== Annotated metabolites in the ovaries of gravid common prawns (Palaemon serratus) ==

Ovaries were dissected from mature female common prawns at an advanced, yolk-laden stage of ovarian development, caught off Normandy and matched for size and moult stage. Tissue was extracted in 75% methanol and analysed by untargeted reversed-phase LC-MS in positive ion mode. The aim was to map differences in the metabolome between organs and sexes of this species, which is widely used in ecotoxicology.

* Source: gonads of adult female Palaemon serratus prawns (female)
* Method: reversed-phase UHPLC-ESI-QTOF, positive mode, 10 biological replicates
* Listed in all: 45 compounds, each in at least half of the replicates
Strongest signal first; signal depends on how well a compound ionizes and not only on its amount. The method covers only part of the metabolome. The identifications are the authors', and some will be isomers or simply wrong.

* Tryptophan
* Indole-3-acrylic acid
* Hydroxykynurenine
* Alanyltyrosine
* Ile-Val  found in 5 of 10
* LPC 20:5
* Ile-Ile  found in 8 of 10
* LPC 18:1
* Leu-Phe
* Glutathione
* Riboflavin
* Phe-Ala
* Pantothenic acid
* Leucyl-Valine
* LPC 16:1
* Ile-Leu
* Phenylalanyl-glutamic acid
* IMP
* Guanosine
* dAMP
* Ser-Tyr
* Kynurenine
* Val-Tyr  found in 9 of 10
* Glycyl-Phenylalanine
* CAR 16:0
* Valyl-tryptophan
* Leu-Trp  found in 9 of 10
* LPE 18:0  found in 8 of 10
* Tyr-Phe  found in 9 of 10
* Phe-Trp
* N-Formylhistidine
* Trp-Met
* Leucyl-Leucine
* LPC 17:0  found in 9 of 10
* Mannose 1-phosphate
* CAR 12:0
* CAR 10:0
* Tyr-Pro  found in 9 of 10
* Glycylleucine  found in 9 of 10
* GMP
* LPC O-18:1  found in 8 of 10
* D-Phenylalanine
* Thr-Val-Ile  found in 9 of 10
* LPC 18:4
* S-Adenosylhomocysteine

Tryptophan and indole-3-acrylic acid top the list at equal levels; indole-3-acrylic acid often forms from tryptophan in the ion source, so the two signals may partly reflect one compound. The tryptophan breakdown products 3-hydroxykynurenine and kynurenine are also detected.